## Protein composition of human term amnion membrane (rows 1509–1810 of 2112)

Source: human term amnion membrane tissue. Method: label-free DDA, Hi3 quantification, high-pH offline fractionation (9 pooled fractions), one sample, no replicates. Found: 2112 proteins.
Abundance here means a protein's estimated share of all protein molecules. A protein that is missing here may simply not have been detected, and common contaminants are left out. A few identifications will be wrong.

NOMO3/NOMO1/NOMO2 (BOS complex subunit NOMO3) [P69849]: 28 ppm; C6orf132 (Uncharacterized protein C6orf132) [Q5T0Z8]: 28 ppm; HARS1/HARS2 (Histidine--tRNA ligase, cytoplasmic) [P12081]: 28 ppm; NENF (Neudesin) [Q9UMX5]: 28 ppm; POFUT2 (GDP-fucose protein O-fucosyltransferase 2) [Q9Y2G5]: 27 ppm; AFG3L2/ANK2 (Mitochondrial inner membrane m-AAA protease component AFG3L2) [Q9Y4W6]: 27 ppm; CADM1 (Cell adhesion molecule 1) [Q9BY67]: 27 ppm; COBLL1 (Cordon-bleu protein-like 1) [Q53SF7]: 27 ppm; ITGA5 (Integrin alpha-5) [P08648]: 27 ppm; DNAJC11 (DnaJ homolog subfamily C member 11) [Q9NVH1]: 27 ppm; NQO2 (Ribosyldihydronicotinamide dehydrogenase [quinone]) [P16083]: 27 ppm; BCKDHA (2-oxoisovalerate dehydrogenase subunit alpha, mitochondrial) [P12694]: 27 ppm; DDX19A/DDX19B (ATP-dependent RNA helicase DDX19A) [Q9NUU7]: 27 ppm; UBA6 (Ubiquitin-like modifier-activating enzyme 6) [A0AVT1]: 27 ppm; RDH13 (Retinol dehydrogenase 13) [Q8NBN7]: 27 ppm; COPS2 (COP9 signalosome complex subunit 2) [P61201]: 27 ppm; CMAS (N-acylneuraminate cytidylyltransferase) [Q8NFW8]: 27 ppm; WARS1 (Tryptophan--tRNA ligase, cytoplasmic) [P23381]: 27 ppm; SEC24D (Protein transport protein Sec24D) [O94855]: 27 ppm; HK2 (Hexokinase-2) [P52789]: 27 ppm; ECM1 (Extracellular matrix protein 1) [Q16610]: 27 ppm; ARMC10 (Armadillo repeat-containing protein 10) [Q8N2F6]: 27 ppm; ITGA3 (Integrin alpha-3) [P26006]: 26 ppm.
NDUFV2 (NADH dehydrogenase [ubiquinone] flavoprotein 2, mitochondrial) [P19404]: 26 ppm; RUVBL2 (RuvB-like 2) [Q9Y230]: 26 ppm; EWSR1 (RNA-binding protein EWS) [Q01844]: 26 ppm; GFUS (GDP-L-fucose synthase) [Q13630]: 26 ppm; STK3 (Serine/threonine-protein kinase 3) [Q13188]: 26 ppm; FAM120A (Constitutive coactivator of PPAR-gamma-like protein 1) [Q9NZB2]: 26 ppm; FECH (Ferrochelatase, mitochondrial) [P22830]: 26 ppm; NPLOC4 (Nuclear protein localization protein 4 homolog) [Q8TAT6]: 26 ppm; EPN2 (Epsin-2) [O95208]: 26 ppm; HNRNPUL1 (Heterogeneous nuclear ribonucleoprotein U-like protein 1) [Q9BUJ2]: 26 ppm; CCDC6 (Coiled-coil domain-containing protein 6) [Q16204]: 26 ppm; PPME1 (Protein phosphatase methylesterase 1) [Q9Y570]: 26 ppm; WNT5A/WNT5B (Protein Wnt-5a) [P41221]: 26 ppm; C4BPA (C4b-binding protein alpha chain) [P04003]: 26 ppm; SRPRB (Signal recognition particle receptor subunit beta) [Q9Y5M8]: 26 ppm; TMEM33 (Transmembrane protein 33) [P57088]: 26 ppm; EPS8L1 (Epidermal growth factor receptor kinase substrate 8-like protein 1) [Q8TE68]: 26 ppm; ALDH18A1 (Delta-1-pyrroline-5-carboxylate synthase) [P54886]: 25 ppm; SLC3A2 (Amino acid transporter heavy chain SLC3A2) [P08195]: 25 ppm; DENR (Density-regulated protein) [O43583]: 25 ppm; GNS (N-acetylglucosamine-6-sulfatase) [P15586]: 25 ppm; HNRNPA0 (Heterogeneous nuclear ribonucleoprotein A0) [Q13151]: 25 ppm; STARD10 (START domain-containing protein 10) [Q9Y365]: 25 ppm.
STAM (Signal transducing adapter molecule 1) [Q92783]: 25 ppm; KGD4 (Alpha-ketoglutarate dehydrogenase component 4) [P82909]: 25 ppm; UBA2 (SUMO-activating enzyme subunit 2) [Q9UBT2]: 25 ppm; HIBADH (3-hydroxyisobutyrate dehydrogenase, mitochondrial) [P31937]: 25 ppm; MYOF (Myoferlin) [Q9NZM1]: 25 ppm; UTRN (Utrophin) [P46939]: 25 ppm; CBX3 (Chromobox protein homolog 3) [Q13185]: 25 ppm; TUBG1/TUBG2 (Tubulin gamma-1 chain) [P23258]: 25 ppm; FMOD (Fibromodulin) [Q06828]: 25 ppm; HSD17B4 (Peroxisomal multifunctional enzyme type 2) [P51659]: 25 ppm; COPS7A (COP9 signalosome complex subunit 7a) [Q9UBW8]: 25 ppm; MFN2 (Mitofusin-2) [O95140]: 25 ppm; GCLC (Glutamate--cysteine ligase catalytic subunit) [P48506]: 25 ppm; SRSF9 (Serine/arginine-rich splicing factor 9) [Q13242]: 24 ppm; PITPNA (Phosphatidylinositol transfer protein alpha isoform) [Q00169]: 24 ppm; HMGCL (Hydroxymethylglutaryl-CoA lyase, mitochondrial) [P35914]: 24 ppm; SELENOF (Selenoprotein F) [O60613]: 24 ppm; APOE (Apolipoprotein E) [P02649]: 24 ppm; ACSL1 (Long-chain-fatty-acid--CoA ligase 1) [P33121]: 24 ppm; FHL1 (Four and a half LIM domains protein 1) [Q13642]: 24 ppm; CHMP4A (Charged multivesicular body protein 4a) [Q9BY43]: 24 ppm; TSTD1 (Thiosulfate:glutathione sulfurtransferase) [Q8NFU3]: 24 ppm; MECR (Enoyl-[acyl-carrier-protein] reductase, mitochondrial) [Q9BV79]: 24 ppm.
BLMH (Bleomycin hydrolase) [Q13867]: 24 ppm; PEF1 (Peflin) [Q9UBV8]: 24 ppm; LETM1 (Mitochondrial proton/calcium exchanger protein) [O95202]: 24 ppm; RPA3 (Replication protein A 14 kDa subunit) [P35244]: 24 ppm; DHX15 (ATP-dependent RNA helicase DHX15) [O43143]: 24 ppm; PALM2AKAP2 (PALM2-AKAP2 fusion protein) [Q9Y2D5]: 24 ppm; NCLN (BOS complex subunit NCLN) [Q969V3]: 24 ppm; PYCR1 (Pyrroline-5-carboxylate reductase 1, mitochondrial) [P32322]: 24 ppm; GPX8 (Probable glutathione peroxidase 8) [Q8TED1]: 23 ppm; SLC39A7 (Zinc transporter SLC39A7) [Q92504]: 23 ppm; NMT1/NMT2 (Glycylpeptide N-tetradecanoyltransferase 1) [P30419]: 23 ppm; MYO5B (Unconventional myosin-Vb) [Q9ULV0]: 23 ppm; CNPY3 (Protein canopy homolog 3) [Q9BT09]: 23 ppm; GMPPB (Mannose-1-phosphate guanylyltransferase catalytic subunit beta) [Q9Y5P6]: 23 ppm; SRP68 (Signal recognition particle subunit SRP68) [Q9UHB9]: 23 ppm; BPNT1 (3'(2'),5'-bisphosphate nucleotidase 1) [O95861]: 23 ppm; SOWAHC (Ankyrin repeat domain-containing protein SOWAHC) [Q53LP3]: 23 ppm; AMPD3/AMPD1 (AMP deaminase 3) [Q01432]: 23 ppm; QARS1 (Glutamine--tRNA ligase) [P47897]: 23 ppm; MTHFD1 (C-1-tetrahydrofolate synthase, cytoplasmic) [P11586]: 23 ppm; SOD3 (Extracellular superoxide dismutase [Cu-Zn]) [P08294]: 23 ppm; AGL (Glycogen debranching enzyme) [P35573]: 23 ppm; GART (Trifunctional purine biosynthetic protein adenosine-3) [P22102]: 23 ppm.
CLIC2 (Chloride intracellular channel protein 2) [O15247]: 23 ppm; SRP72 (Signal recognition particle subunit SRP72) [O76094]: 23 ppm; CDK5RAP3 (CDK5 regulatory subunit-associated protein 3) [Q96JB5]: 23 ppm; HMGN1 (Non-histone chromosomal protein HMG-14) [P05114]: 23 ppm; RPRD1B/RPRD1A (Regulation of nuclear pre-mRNA domain-containing protein 1B) [Q9NQG5]: 23 ppm; LCP1 (Plastin-2) [P13796]: 23 ppm; TKFC (Triokinase/FMN cyclase) [Q3LXA3]: 23 ppm; LSM4 (U6 snRNA-associated Sm-like protein LSm4) [Q9Y4Z0]: 23 ppm; AP3S1 (AP-3 complex subunit sigma-1) [Q92572]: 23 ppm; ATP6V1E1 (V-type proton ATPase subunit E 1) [P36543]: 23 ppm; EFTUD2 (116 kDa U5 small nuclear ribonucleoprotein component) [Q15029]: 23 ppm; PPM1A (Protein phosphatase 1A) [P35813]: 23 ppm; PFDN1 (Prefoldin subunit 1) [O60925]: 23 ppm; IAH1 (Isoamyl acetate-hydrolyzing esterase 1 homolog) [Q2TAA2]: 23 ppm; SCAMP3 (Secretory carrier-associated membrane protein 3) [O14828]: 23 ppm; GSTT1 (Glutathione S-transferase theta-1) [P30711]: 22 ppm; YKT6 (Synaptobrevin homolog YKT6) [O15498]: 22 ppm; FABP3/TLR10 (Fatty acid-binding protein, heart) [P05413]: 22 ppm; FKBP5 (Peptidyl-prolyl cis-trans isomerase FKBP5) [Q13451]: 22 ppm; LSM2 (U6 snRNA-associated Sm-like protein LSm2) [Q9Y333]: 22 ppm; SCCPDH (Saccharopine dehydrogenase-like oxidoreductase) [Q8NBX0]: 22 ppm; EIF2AK2 (Interferon-induced, double-stranded RNA-activated protein kinase) [P19525]: 22 ppm; PRMT1/PRMT8 (Protein arginine N-methyltransferase 1) [Q99873]: 22 ppm.
UPF1 (Regulator of nonsense transcripts 1) [Q92900]: 22 ppm; DDI2 (Protein DDI1 homolog 2) [Q5TDH0]: 22 ppm; DDRGK1 (DDRGK domain-containing protein 1) [Q96HY6]: 22 ppm; GSS (Glutathione synthetase) [P48637]: 22 ppm; KHSRP (Far upstream element-binding protein 2) [Q92945]: 22 ppm; G6PD (Glucose-6-phosphate 1-dehydrogenase) [P11413]: 22 ppm; TMPO (Lamina-associated polypeptide 2, isoforms beta/gamma) [P42167]: 22 ppm; MXRA7 (Matrix-remodeling-associated protein 7) [P84157]: 22 ppm; NOTUM (Palmitoleoyl-protein carboxylesterase NOTUM) [Q6P988]: 22 ppm; MISP (Mitotic interactor and substrate of PLK1) [Q8IVT2]: 22 ppm; PARP1 (Poly [ADP-ribose] polymerase 1) [P09874]: 22 ppm; MPZL2 (Myelin protein zero-like protein 2) [O60487]: 22 ppm; DAG1 (Dystroglycan 1) [Q14118]: 22 ppm; SEPTIN10 (Septin-10) [Q9P0V9]: 22 ppm; ETF1 (Eukaryotic peptide chain release factor subunit 1) [P62495]: 21 ppm; MXRA5 (Matrix-remodeling-associated protein 5) [Q9NR99]: 21 ppm; RIC8A (Chaperone Ric-8A) [Q9NPQ8]: 21 ppm; DPYD (Dihydropyrimidine dehydrogenase [NADP(+)]) [Q12882]: 21 ppm; AP1S1 (AP-1 complex subunit sigma-1A) [P61966]: 21 ppm; CYB5R2 (NADH-cytochrome b5 reductase 2) [Q6BCY4]: 21 ppm; ABCE1 (ATP-binding cassette sub-family E member 1) [P61221]: 21 ppm; AFDN (Afadin) [P55196]: 21 ppm; GALNT2 (Polypeptide N-acetylgalactosaminyltransferase 2) [Q10471]: 21 ppm.
STXBP2 (Syntaxin-binding protein 2) [Q15833]: 21 ppm; ODR4 (Protein odr-4 homolog) [Q5SWX8]: 21 ppm; HSBP1 (Heat shock factor-binding protein 1) [O75506]: 21 ppm; PDK1 ([Pyruvate dehydrogenase (acetyl-transferring)] kinase isozyme 1, mitochondrial) [Q15118]: 21 ppm; NHLRC2 (NHL repeat-containing protein 2) [Q8NBF2]: 21 ppm; LUC7L2 (Putative RNA-binding protein Luc7-like 2) [Q9Y383]: 21 ppm; EXOC4 (Exocyst complex component 4) [Q96A65]: 21 ppm; PCYT2 (Ethanolamine-phosphate cytidylyltransferase) [Q99447]: 21 ppm; PAIP1 (Polyadenylate-binding protein-interacting protein 1) [Q9H074]: 21 ppm; NUP62 (Nuclear pore glycoprotein p62) [P37198]: 21 ppm; COPS4 (COP9 signalosome complex subunit 4) [Q9BT78]: 21 ppm; PITHD1 (PITH domain-containing protein 1) [Q9GZP4]: 21 ppm; UBXN1 (UBX domain-containing protein 1) [Q04323]: 21 ppm; CRKL (Crk-like protein) [P46109]: 21 ppm; OAS3 (2'-5'-oligoadenylate synthase 3) [Q9Y6K5]: 21 ppm; RANGAP1 (Ran GTPase-activating protein 1) [P46060]: 21 ppm; APPL1 (DCC-interacting protein 13-alpha) [Q9UKG1]: 21 ppm; LEMD2 (LEM domain-containing protein 2) [Q8NC56]: 21 ppm; GOLIM4 (Golgi integral membrane protein 4) [O00461]: 21 ppm; LZTFL1 (Leucine zipper transcription factor-like protein 1) [Q9NQ48]: 21 ppm; METAP2 (Methionine aminopeptidase 2) [P50579]: 20 ppm; PAPPA2 (Pappalysin-2) [Q9BXP8]: 20 ppm; OSBPL10/OSBPL11 (Oxysterol-binding protein-related protein 10) [Q9BXB5]: 20 ppm.
PSMD9 (26S proteasome non-ATPase regulatory subunit 9) [O00233]: 20 ppm; NAALADL2 (Inactive N-acetylated-alpha-linked acidic dipeptidase-like protein 2) [Q58DX5]: 20 ppm; AFM (Afamin) [P43652]: 20 ppm; TSG101 (Tumor susceptibility gene 101 protein) [Q99816]: 20 ppm; COPS6 (COP9 signalosome complex subunit 6) [Q7L5N1]: 20 ppm; CPOX (Oxygen-dependent coproporphyrinogen-III oxidase, mitochondrial) [P36551]: 20 ppm; ART4 (Ecto-ADP-ribosyltransferase 4) [Q93070]: 20 ppm; TNPO1 (Transportin-1) [Q92973]: 20 ppm; ELMO3 (Engulfment and cell motility protein 3) [Q96BJ8]: 20 ppm; PSG1/PSG8/PSG3/… (Pregnancy-specific beta-1-glycoprotein 1) [P11464]: 20 ppm; IDH3G (Isocitrate dehydrogenase [NAD] subunit gamma, mitochondrial) [P51553]: 20 ppm; ATP6V0A1 (V-type proton ATPase 116 kDa subunit a 1) [Q93050]: 20 ppm; SUGT1 (Protein SGT1 homolog) [Q9Y2Z0]: 20 ppm; RDH11 (Retinol dehydrogenase 11) [Q8TC12]: 20 ppm; LPP (Lipoma-preferred partner) [Q93052]: 20 ppm; CCS (Copper chaperone for superoxide dismutase) [O14618]: 20 ppm; NUDT21 (Cleavage and polyadenylation specificity factor subunit 5) [O43809]: 20 ppm; HOOK3 (Protein Hook homolog 3) [Q86VS8]: 20 ppm; UBQLN1/UBQLN4 (Ubiquilin-1) [Q9UMX0]: 20 ppm; AZGP1 (Zinc-alpha-2-glycoprotein) [P25311]: 20 ppm; WFS1 (Wolframin) [O76024]: 20 ppm; OCIAD1 (OCIA domain-containing protein 1) [Q9NX40]: 20 ppm; PRPF8 (Pre-mRNA-processing-splicing factor 8) [Q6P2Q9]: 20 ppm.
CLIP1 (CAP-Gly domain-containing linker protein 1) [P30622]: 19 ppm; PPP1R12A (Protein phosphatase 1 regulatory subunit 12A) [O14974]: 19 ppm; SRM (Spermidine synthase) [P19623]: 19 ppm; HEXA (Beta-hexosaminidase subunit alpha) [P06865]: 19 ppm; SGSH (N-sulphoglucosamine sulphohydrolase) [P51688]: 19 ppm; STAT3 (Signal transducer and activator of transcription 3) [P40763]: 19 ppm; PTPN1 (Tyrosine-protein phosphatase non-receptor type 1) [P18031]: 19 ppm; KLC1/KLC2 (Kinesin light chain 1) [Q07866]: 19 ppm; MAT2B (Methionine adenosyltransferase 2 subunit beta) [Q9NZL9]: 19 ppm; RAB3GAP2 (Rab3 GTPase-activating protein non-catalytic subunit) [Q9H2M9]: 19 ppm; SNX5 (Sorting nexin-5) [Q9Y5X3]: 19 ppm; SWAP70 (Switch-associated protein 70) [Q9UH65]: 19 ppm; MMP2/MMP11 (72 kDa type IV collagenase) [P08253]: 19 ppm; SORT1 (Sortilin) [Q99523]: 19 ppm; ALDH3A2 (Aldehyde dehydrogenase family 3 member A2) [P51648]: 19 ppm; RTCA (RNA 3'-terminal phosphate cyclase) [O00442]: 19 ppm; VPS26B (Vacuolar protein sorting-associated protein 26B) [Q4G0F5]: 19 ppm; ITIH5 (Inter-alpha-trypsin inhibitor heavy chain H5) [Q86UX2]: 19 ppm; STXBP6 (Syntaxin-binding protein 6) [Q8NFX7]: 19 ppm; MECP2 (Methyl-CpG-binding protein 2) [P51608]: 19 ppm; STMN1/STMN2 (Stathmin) [P16949]: 19 ppm; CUL4A (Cullin-4A) [Q13619]: 19 ppm; OPA1 (Dynamin-like GTPase OPA1, mitochondrial) [O60313]: 19 ppm.
ABR (Active breakpoint cluster region-related protein) [Q12979]: 19 ppm; TOMM70 (Mitochondrial import receptor subunit TOM70) [O94826]: 19 ppm; NDUFA13 (NADH dehydrogenase [ubiquinone] 1 alpha subcomplex subunit 13) [Q9P0J0]: 19 ppm; OSBP (Oxysterol-binding protein 1) [P22059]: 19 ppm; CERCAM (Inactive glycosyltransferase 25 family member 3) [Q5T4B2]: 19 ppm; CUL1 (Cullin-1) [Q13616]: 18 ppm; MAPK14/MAPK13/MAPK8/… (Mitogen-activated protein kinase 14) [Q16539]: 18 ppm; NCEH1 (Neutral cholesterol ester hydrolase 1) [Q6PIU2]: 18 ppm; NDUFA2 (NADH dehydrogenase [ubiquinone] 1 alpha subcomplex subunit 2) [O43678]: 18 ppm; CAPRIN1 (Caprin-1) [Q14444]: 18 ppm; BTF3L4 (Transcription factor BTF3 homolog 4) [Q96K17]: 18 ppm; DUSP3 (Dual specificity protein phosphatase 3) [P51452]: 18 ppm; RELA (Transcription factor p65) [Q04206]: 18 ppm; MMS19 (MMS19 nucleotide excision repair protein homolog) [Q96T76]: 18 ppm; LNPEP (Leucyl-cystinyl aminopeptidase) [Q9UIQ6]: 18 ppm; LSM14A (Protein LSM14 homolog A) [Q8ND56]: 18 ppm; AP2S1 (AP-2 complex subunit sigma) [P53680]: 18 ppm; HLA-DRA/HLA-DQA2 (HLA class II histocompatibility antigen, DR alpha chain) [P01903]: 18 ppm; DRG1 (Developmentally-regulated GTP-binding protein 1) [Q9Y295]: 18 ppm; CSNK2A1/CSNK2A3 (Casein kinase II subunit alpha) [P68400]: 18 ppm; ITGB5 (Integrin beta-5) [P18084]: 18 ppm; GPS1 (COP9 signalosome complex subunit 1) [Q13098]: 18 ppm; NDUFV1 (NADH dehydrogenase [ubiquinone] flavoprotein 1, mitochondrial) [P49821]: 18 ppm.
RASA1 (Ras GTPase-activating protein 1) [P20936]: 18 ppm; HIBCH (3-hydroxyisobutyryl-CoA hydrolase, mitochondrial) [Q6NVY1]: 18 ppm; SNX9 (Sorting nexin-9) [Q9Y5X1]: 18 ppm; EFEMP2 (EGF-containing fibulin-like extracellular matrix protein 2) [O95967]: 18 ppm; NUP93 (Nuclear pore complex protein Nup93) [Q8N1F7]: 18 ppm; RHOD (Rho-related GTP-binding protein RhoD) [O00212]: 18 ppm; C8orf82 (UPF0598 protein C8orf82) [Q6P1X6]: 18 ppm; LAMTOR2 (Ragulator complex protein LAMTOR2) [Q9Y2Q5]: 18 ppm; PIGR (Polymeric immunoglobulin receptor) [P01833]: 17 ppm; RAB34 (Ras-related protein Rab-34) [Q9BZG1]: 17 ppm; SRSF4 (Serine/arginine-rich splicing factor 4) [Q08170]: 17 ppm; SKIC2 (Superkiller complex protein 2) [Q15477]: 17 ppm; CD163 (Scavenger receptor cysteine-rich type 1 protein M130) [Q86VB7]: 17 ppm; SSC5D (Soluble scavenger receptor cysteine-rich domain-containing protein SSC5D) [A1L4H1]: 17 ppm; NCSTN (Nicastrin) [Q92542]: 17 ppm; CTBP1 (C-terminal-binding protein 1) [Q13363]: 17 ppm; CD14 (Monocyte differentiation antigen CD14) [P08571]: 17 ppm; SRPRA (Signal recognition particle receptor subunit alpha) [P08240]: 17 ppm; MACROH2A2 (Core histone macro-H2A.2) [Q9P0M6]: 17 ppm; GLB1 (Beta-galactosidase) [P16278]: 17 ppm; GBF1 (Golgi-specific brefeldin A-resistance guanine nucleotide exchange factor 1) [Q92538]: 17 ppm; IGF2BP3/IGF2BP1 (Insulin-like growth factor 2 mRNA-binding protein 3) [O00425]: 17 ppm; HAGH (Hydroxyacylglutathione hydrolase, mitochondrial) [Q16775]: 17 ppm.
NUP205 (Nuclear pore complex protein Nup205) [Q92621]: 17 ppm; ATXN2L (Ataxin-2-like protein) [Q8WWM7]: 17 ppm; PTPN11 (Tyrosine-protein phosphatase non-receptor type 11) [Q06124]: 17 ppm; ADRM1 (Proteasomal ubiquitin receptor ADRM1) [Q16186]: 17 ppm; EPHX2 (Bifunctional epoxide hydrolase 2) [P34913]: 17 ppm; DERA (Deoxyribose-phosphate aldolase) [Q9Y315]: 17 ppm; SF3B2 (Splicing factor 3B subunit 2) [Q13435]: 17 ppm; UMPS (Uridine 5'-monophosphate synthase) [P11172]: 17 ppm; AGO2 (Protein argonaute-2) [Q9UKV8]: 17 ppm; PLIN2 (Perilipin-2) [Q99541]: 17 ppm; MIEN1 (Migration and invasion enhancer 1) [Q9BRT3]: 17 ppm; OAS2 (2'-5'-oligoadenylate synthase 2) [P29728]: 17 ppm; CUL5 (Cullin-5) [Q93034]: 17 ppm; TUBGCP2 (Gamma-tubulin complex component 2) [Q9BSJ2]: 17 ppm; ELAVL1 (ELAV-like protein 1) [Q15717]: 16 ppm; ADSL (Adenylosuccinate lyase) [P30566]: 16 ppm; HDAC2/HDAC3/HDAC1 (Histone deacetylase 2) [Q92769]: 16 ppm; ERMP1 (Endoplasmic reticulum metallopeptidase 1) [Q7Z2K6]: 16 ppm; ADAR (Double-stranded RNA-specific adenosine deaminase) [P55265]: 16 ppm; ABHD16A (Phosphatidylserine lipase ABHD16A) [O95870]: 16 ppm; ITPA (Inosine triphosphate pyrophosphatase) [Q9BY32]: 16 ppm; NRBP1 (Nuclear receptor-binding protein) [Q9UHY1]: 16 ppm; TWF1 (Twinfilin-1) [Q12792]: 16 ppm.
SNRNP200 (U5 small nuclear ribonucleoprotein 200 kDa helicase) [O75643]: 16 ppm; LRRC1 (Leucine-rich repeat-containing protein 1) [Q9BTT6]: 16 ppm; DCTN4 (Dynactin subunit 4) [Q9UJW0]: 16 ppm; SERPINB8 (Serpin B8) [P50452]: 16 ppm; LYPLAL1 (Lysophospholipase-like protein 1) [Q5VWZ2]: 16 ppm; SPTA1 (Spectrin alpha chain, erythrocytic 1) [P02549]: 16 ppm; TRIM47 (E3 ubiquitin-protein ligase TRIM47) [Q96LD4]: 16 ppm; SLC18A3 (Vesicular acetylcholine transporter) [Q16572]: 16 ppm; RANBP2/RGPD3/RGPD8/… (E3 SUMO-protein ligase RanBP2) [P49792]: 16 ppm; RCC2 (Protein RCC2) [Q9P258]: 16 ppm; LGALSL (Galectin-related protein) [Q3ZCW2]: 16 ppm; EPN1 (Epsin-1) [Q9Y6I3]: 16 ppm; NAPRT (Nicotinate phosphoribosyltransferase) [Q6XQN6]: 16 ppm; AIP (AH receptor-interacting protein) [O00170]: 16 ppm; ACY1 (Aminoacylase-1) [Q03154]: 16 ppm; ERCC6 (Chimeric ERCC6-PGBD3 protein) [P0DP91]: 16 ppm; HLA-A/HLA-C/HLA-B (HLA class I histocompatibility antigen, A alpha chain) [P04439]: 16 ppm; GOLPH3 (Golgi phosphoprotein 3) [Q9H4A6]: 16 ppm; MXRA8 (Matrix remodeling-associated protein 8) [Q9BRK3]: 15 ppm; AP3B1 (AP-3 complex subunit beta-1) [O00203]: 15 ppm; AKAP13 (A-kinase anchor protein 13) [Q12802]: 15 ppm; ECI1 (Enoyl-CoA delta isomerase 1, mitochondrial) [P42126]: 15 ppm; RAB12 (Ras-related protein Rab-12) [Q6IQ22]: 15 ppm.
ASAP1 (Arf-GAP with SH3 domain, ANK repeat and PH domain-containing protein 1) [Q9ULH1]: 15 ppm; SLC25A12/SLC25A13 (Electrogenic aspartate/glutamate antiporter SLC25A12, mitochondrial) [O75746]: 15 ppm; ATXN10 (Ataxin-10) [Q9UBB4]: 15 ppm.